Arabidopsis thaliana PEX1 Peroxisomal ATPase PEX1

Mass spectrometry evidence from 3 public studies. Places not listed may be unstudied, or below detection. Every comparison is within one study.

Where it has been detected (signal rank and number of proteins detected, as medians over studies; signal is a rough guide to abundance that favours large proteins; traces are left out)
- seed — #4600 of 7800 (1 study)

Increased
- imbibed (48 h) vs after-ripened seeds, monosomal fraction, in seeds of Arabidopsis thaliana accession Col-0: 2.7-fold (n=3)
- imbibed (48 h) vs freshly harvested seeds, polysomal fraction, in seeds of Arabidopsis thaliana accession Col-0: 13-fold (n=3)
- imbibed (48 h) vs after-ripened seeds, monosomal fraction, in seeds of Arabidopsis thaliana accession Cvi-0: 2.4-fold (n=3)

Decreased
- Cvi-0 vs Col-0, imbibed seeds, monosomal fraction, in seeds of Arabidopsis thaliana accession Cvi-0 vs seeds of Arabidopsis thaliana accession Col-0: 3.4-fold (n=3)
- Cvi-0 vs Col-0, imbibed seeds, polysomal fraction, in seeds of Arabidopsis thaliana accession Cvi-0 vs seeds of Arabidopsis thaliana accession Col-0: 3-fold (n=3)

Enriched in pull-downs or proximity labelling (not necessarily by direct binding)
- TurboID-ROP6 pull-down vs TurboID-YFP alone, both mock-treated, in streptavidin pull-downs from 7-day-old Arabidopsis thaliana seedlings expressing TurboID-Venus-ROP6 vs streptavidin pull-downs from 7-day-old Arabidopsis thaliana seedlings expressing TurboID-YFP: quantified only in ROP6 mock (n=3)